SAUSA300_0814 – Abi family protein in Staphylococcus aureus [A0A0H2XGY2]

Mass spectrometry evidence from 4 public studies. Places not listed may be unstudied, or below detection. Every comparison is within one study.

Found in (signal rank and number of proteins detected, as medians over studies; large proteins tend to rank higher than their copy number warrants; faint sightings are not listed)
cultured cells [#650 of 1600 (4 studies, 480 to 790)]

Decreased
6 µM L15 (5 h) vs DMSO, in Staphylococcus aureus USA300 Lac (JE2) cells: 1.7x (n=4)
6 h vs 3 h of growth, in cells of Staphylococcus aureus USA300 LAC grown in TSB: 1.7x (n=4)
16 h vs 3 h of growth, in cells of Staphylococcus aureus USA300 LAC grown in TSB: 2.1x (n=4)
cefazolin (16 µg/mL) vs untreated, in Staphylococcus aureus USA300 JE2 cultures in BHI broth: 4.3x (n=3)